# Insoluble proteins in baker's yeast lacking Hsf1, Msn2 and Msn4 versus wild type after 60 min at 37 °C (rows 1–367 of 735)

Wild-type Saccharomyces cerevisiae was compared with cells lacking the stress transcription factors Msn2 and Msn4 and depleted of the essential heat shock factor Hsf1. Both were heated to 37 °C for 60 min. Lysates were separated by ultracentrifugation, and the insoluble pellet, which contains aggregated proteins and membranes, was analysed. Without these factors, cells cannot induce the chaperones that normally keep proteins soluble under heat.

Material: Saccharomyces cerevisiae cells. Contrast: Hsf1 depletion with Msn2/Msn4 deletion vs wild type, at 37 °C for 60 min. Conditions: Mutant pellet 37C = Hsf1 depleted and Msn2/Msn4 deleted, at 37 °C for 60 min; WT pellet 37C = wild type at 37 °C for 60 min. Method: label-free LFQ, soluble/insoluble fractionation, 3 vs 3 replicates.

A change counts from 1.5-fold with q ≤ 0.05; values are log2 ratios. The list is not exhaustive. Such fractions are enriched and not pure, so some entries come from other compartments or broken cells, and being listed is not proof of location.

Of 2723 proteins tested, 430 were higher and 305 lower in “Mutant pellet 37C” than in “WT pellet 37C”.

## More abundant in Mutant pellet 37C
gene name,log2 ratio,consistent replicates
ADE17,+5.8,3/3
YOL057W,+4.4,3/3
YHR112C,+4.4,3/3
YLL056C,+4.3,3/3
RAF1,+4.3,3/3
HAM1,+4.1,3/3
TSR4,+3.8,3/3
DOG2/DOG1,+3.7,3/3
ADE1,+3.6,3/3
OXP1,+3.6,3/3
GDE1,+3.5,3/3
HSP150,+3.5,3/3
YKL033W-A,+3.4,3/3
PEX1,+3.4,2/2
BNA3,+3.3,3/3
CCW12,+3.3,3/3
UBP14,+3.2,3/3
TY2B-GR2/TY2B-F,+3.1,3/3
MET17,+3.1,3/3
PPX1,+3.1,3/3
YBR242W,+3.0,3/3
ENT3,+3.0,3/3
NMT1,+2.9,3/3
DIA1,+2.9,3/3
TY2B-DR2,+2.8,3/3
MET22,+2.8,3/3
BBC1,+2.8,3/3
FDC1,+2.8,3/3
CAR1,+2.8,3/3
SFM1,+2.8,3/3
NIT3,+2.8,3/3
EFM5,+2.8,3/3
MMS2,+2.8,3/3
CIT2,+2.8,3/3
AOS1,+2.8,3/3
GSH2,+2.7,3/3
CMK2,+2.7,3/3
EXG1,+2.7,3/3
ARO10,+2.7,3/3
ALD2,+2.6,3/3
ADH5,+2.6,3/3
ARO9,+2.6,3/3
IRC24,+2.5,3/3
WHI3,+2.5,3/3
PGM1,+2.5,3/3
RMT2,+2.5,3/3
YGK1,+2.5,3/3
TUM1,+2.4,3/3
ACB1,+2.4,3/3
YOL098C,+2.4,3/3
UBR1,+2.4,3/3
CLP1,+2.4,3/3
URA3,+2.4,3/3
OYE2,+2.4,3/3
GRX4,+2.3,3/3
TY2B-GR1,+2.3,3/3
BNA6,+2.3,3/3
YBR053C,+2.3,3/3
PNP1,+2.3,3/3
GGA1,+2.3,3/3
ADI1,+2.3,3/3
YIL108W,+2.3,3/3
LIA1,+2.3,3/3
DUT1,+2.3,3/3
SCW10,+2.3,3/3
RXT2,+2.2,3/3
CEG1,+2.2,3/3
CMP2,+2.2,3/3
HRI1,+2.2,3/3
GRE2,+2.2,3/3
TY2B-C,+2.2,3/3
BRO1,+2.2,3/3
TRP1,+2.2,3/3
UBA4,+2.2,3/3
HDA3,+2.2,3/3
RFA2,+2.1,3/3
NPY1,+2.1,3/3
CNB1,+2.1,3/3
HIS7,+2.1,3/3
SMT3,+2.1,3/3
TDA3,+2.1,2/2
TRP2,+2.1,3/3
SWA2,+2.1,3/3
IOC2,+2.1,3/3
GDI1,+2.0,3/3
QNS1,+2.0,3/3
WHI4,+2.0,3/3
ARI1,+2.0,3/3
NPT1,+2.0,3/3
REP2,+2.0,3/3
MCM7,+2.0,3/3
SLH1,+1.9,3/3
CKI1,+1.9,3/3
PIR3,+1.9,3/3
MAS1,+1.9,3/3
ARG4,+1.9,3/3
REP1,+1.9,3/3
NGL2,+1.9,3/3
INO80,+1.8,3/3
RAD51,+1.8,3/3
GPP1,+1.8,3/3
YJL068C,+1.8,3/3
RRT2,+1.8,3/3
MLP1,+1.8,3/3
GIM5,+1.8,3/3
PEP8,+1.8,3/3
CPA2,+1.8,3/3
PCM1,+1.8,3/3
CYC8,+1.7,3/3
TSA1,+1.7,3/3
SDS23,+1.7,3/3
FPR2,+1.7,3/3
YGL039W,+1.7,3/3
PAA1,+1.7,3/3
SIL1,+1.7,3/3
SKY1,+1.7,3/3
SAM4,+1.7,3/3
PYC1,+1.6,3/3
YHB1,+1.6,3/3
HIS4,+1.6,3/3
DAM1,+1.6,3/3
MCM2,+1.6,3/3
GFA1,+1.6,3/3
SFB2,+1.6,3/3
UTR4,+1.6,3/3
RAM2,+1.6,3/3
LEU1,+1.6,3/3
APL1,+1.6,3/3
CAB2,+1.6,3/3
YPR1,+1.6,3/3
PEX19,+1.6,3/3
REE1,+1.6,3/3
YOR283W,+1.6,3/3
YOR131C,+1.6,3/3
SDS22,+1.6,3/3
GID8,+1.6,3/3
RPB4,+1.6,3/3
STR3,+1.6,3/3
URA6,+1.6,3/3
ARO3,+1.6,3/3
MLF3,+1.6,3/3
CPA1,+1.6,3/3
SCH9,+1.6,3/3
CIA1,+1.6,3/3
YBL036C,+1.5,3/3
LYS2,+1.5,3/3
PMI40,+1.5,3/3
SHB17,+1.5,3/3
BCH1,+1.5,3/3
NFU1,+1.5,3/3
YGR111W,+1.5,3/3
RET3,+1.5,3/3
SEC15,+1.5,3/3
PRD1,+1.5,3/3
SEC28,+1.5,3/3
HAT1,+1.5,3/3
YAF9,+1.5,3/3
YAR1,+1.5,3/3
ATG19,+1.4,3/3
SRY1,+1.4,3/3

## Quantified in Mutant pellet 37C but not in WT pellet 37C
gene name,replicates detected
THI20,3/3
DSD1,3/3
YKR011C,3/3
HMLALPHA2/MATALPHA2/HMRA2,3/3
HSU1,3/3
FLP1,3/3
ADD66,3/3
PIR1,3/3
YNL190W,3/3
HAC1,3/3
AMS1,3/3
BNA5,3/3
TYE7,3/3
MDM34,3/3
INO1,3/3
YGL159W,3/3
LTO1,3/3
YER010C,3/3
VID22,3/3
FAP7,3/3
GSH1,3/3
TY1B-DR1,3/3
REX2,3/3
IES4,3/3
YKL069W,3/3
NAS2,3/3
YBR062C,3/3
GAL83/SIP2,3/3
IES5,3/3
STE50,3/3
YOR289W,3/3

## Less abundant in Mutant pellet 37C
gene,log2 ratio,consistent replicates
MSC1,-10.4,2/2
GPH1,-10.1,3/3
OM45,-6.9,3/3
GSY2,-6.6,3/3
RTN2,-6.5,2/2
HSP78,-6.4,3/3
ALD3,-6.0,3/3
HXK1,-6.0,3/3
PGM2,-5.7,3/3
SSA4,-5.6,3/3
AIM17,-5.5,3/3
HSP26,-4.3,3/3
HSP42,-4.2,2/2
SSE2,-4.1,2/2
YPR114W,-3.6,2/2
CPR5,-3.4,3/3
GAD1,-3.3,3/3
HSP104,-3.1,3/3
TFS1,-2.8,2/2
TNA1,-2.6,2/2
EMI2,-2.5,3/3
HXT7/HXT6,-2.5,3/3
ALD4,-2.4,3/3
NNR2,-2.1,2/2
YGR130C,-2.1,3/3
GRX2,-2.1,3/3
YHR097C,-2.1,3/3
HSP82,-2.1,3/3
YGP1,-2.0,3/3
MBF1,-2.0,3/3
ACP1,-2.0,3/3
PIC2,-1.8,2/2
PRX1,-1.8,3/3
YRO2,-1.7,3/3
NCE102,-1.7,3/3
HXT4,-1.7,3/3
OM14,-1.7,3/3
BDH1,-1.7,3/3
YET1,-1.7,3/3
STI1,-1.6,3/3
TDH1,-1.6,3/3
TPS1,-1.6,3/3
EGD2,-1.5,3/3
POM33,-1.5,3/3
SSA1,-1.5,3/3
CPR6,-1.5,3/3
TPS2,-1.5,3/3
YJU3,-1.5,3/3
YET3,-1.5,3/3
NTH1,-1.5,3/3
PNC1,-1.5,3/3
EXP1,-1.5,3/3
RPC37,-1.4,3/3
AST2,-1.4,3/3
UIP3,-1.4,3/3
YPL247C,-1.4,3/3
GOR1,-1.4,3/3
RPL26A,-1.3,3/3
CYB2,-1.3,3/3
PRM8/PRM9,-1.3,3/3
FES1,-1.3,3/3
LAC1,-1.3,2/2
RIM15,-1.3,3/3
SIS1,-1.3,3/3
FMP10,-1.3,3/3
CST6,-1.3,3/3
RFS1,-1.3,3/3
AHP1,-1.3,3/3
MRPL37,-1.3,3/3
RDL1,-1.3,3/3
RPL19B/RPL19A,-1.2,3/3
EMP47,-1.2,3/3
GAL2,-1.2,3/3
AVT1,-1.2,3/3
RPS15,-1.2,3/3
LSP1,-1.2,3/3
CYR1,-1.2,3/3
COQ6,-1.2,3/3
VOA1,-1.2,3/3
RPA34,-1.2,3/3
UGP1,-1.2,3/3
PIS1,-1.2,3/3
SSB2,-1.2,3/3
GLK1,-1.1,3/3
EIS1,-1.1,3/3
TIF4632,-1.1,3/3
DEF1,-1.1,3/3
RPS5,-1.1,3/3
RPF2,-1.1,3/3
IFA38,-1.1,3/3
TFG1,-1.1,3/3
DLD1,-1.1,3/3
PEP4,-1.1,3/3
DHR2,-1.1,3/3
PWP1,-1.1,3/3
ZUO1,-1.1,3/3
HPC2,-1.1,3/3
HSP10,-1.1,3/3
YMR253C,-1.1,3/3
ERP4,-1.1,3/3
HCS1,-1.1,3/3
SCP160,-1.1,3/3
AIM46,-1.1,3/3
COX20,-1.1,3/3
CST26,-1.1,3/3
YLR413W,-1.1,3/3
EGD1,-1.0,3/3
RPP2B,-1.0,3/3
TMA7,-1.0,3/3
THO1,-1.0,3/3
PAM17,-1.0,3/3
HEH2,-1.0,3/3
RPS21A,-1.0,3/3
ATG27,-1.0,3/3
AHA1,-1.0,3/3
OSM1,-1.0,3/3
YPK9,-1.0,3/3
GRE3,-1.0,3/3
KRE2,-1.0,3/3
UTP23,-1.0,3/3
SEG1,-1.0,3/3
AIM6,-1.0,3/3
YSC83,-1.0,3/3
RPL7B/RPL7A,-1.0,3/3
RPL6B,-1.0,3/3
SLG1,-1.0,3/3
TY1B-MR1,-1.0,3/3
RPS13,-0.9,3/3
RPL31A,-0.9,3/3
ADP1,-0.9,3/3
SKN1,-0.9,3/3
RPS17B/RPS17A,-0.9,3/3
RPS9B,-0.9,3/3
CRP1,-0.9,3/3
RTT102,-0.9,3/3
HHO1,-0.9,3/3
TCB3,-0.9,3/3
COX6,-0.9,3/3
HSP60,-0.9,3/3
RPL21A,-0.9,3/3
AYR1,-0.9,3/3
LAT1,-0.9,3/3
RPL3,-0.9,3/3
DFM1,-0.9,3/3
HRB1,-0.9,3/3
RAS2,-0.9,3/3
SSC1,-0.9,3/3
RPL18B/RPL18A,-0.9,3/3
RPS2,-0.9,3/3
RPS20,-0.9,3/3
PIN3,-0.9,3/3
RPS4B/RPS4A,-0.9,3/3
LOC1,-0.9,3/3
RPS19B/RPS19A,-0.9,3/3
YJU2,-0.9,3/3
RPS9A,-0.9,3/3
SDH3,-0.9,3/3
TIF4631,-0.9,3/3
RPL16B,-0.9,3/3
TRZ1,-0.9,3/3

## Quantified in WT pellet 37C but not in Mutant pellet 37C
gene,replicates detected
FMP45,3/3
HBT1,3/3
HSP12,3/3
HSP30,3/3
GLC3,3/3
CTT1,3/3
RGI1,3/3
YMR196W,3/3
RTC3,3/3
CYC7,3/3
STF2,3/3
CPR8,3/3
GSY1,3/3
YNR034W-A,3/3
YLR177W,3/3
BTN2,3/3

Heat shock chaperones are sharply lower in the mutant pellet, including HSP26, HSP42, HSP104, HSP82, SSA4, SSE2 and HSP78, and HSP12 and HSP30 are not detected. Glycogen enzymes and catalase T follow the same pattern, consistent with the loss of both Hsf1 and Msn2/Msn4 induction. Many gains, such as the purine synthesis enzymes ADE17, ADE1 and ADE6, may reflect aggregation in the mutant, higher expression, or both.